## Chlamydomonas reinhardtii FAP170 Flagellar Associated Protein 170 aka Cre02.g090050_4532.1

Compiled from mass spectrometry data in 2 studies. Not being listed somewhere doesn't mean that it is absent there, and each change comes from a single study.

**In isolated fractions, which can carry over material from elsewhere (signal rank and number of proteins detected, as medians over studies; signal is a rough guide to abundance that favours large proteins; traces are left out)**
flagella, membrane and matrix  #20 of 560 (1 study)
cilia  #49 of 940 (1 study)

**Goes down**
isolated cilia of Chlamydomonas reinhardtii strain CC-124 (M32) | fmg1a-fmg1b double mutant vs wild type | 20x (n=5)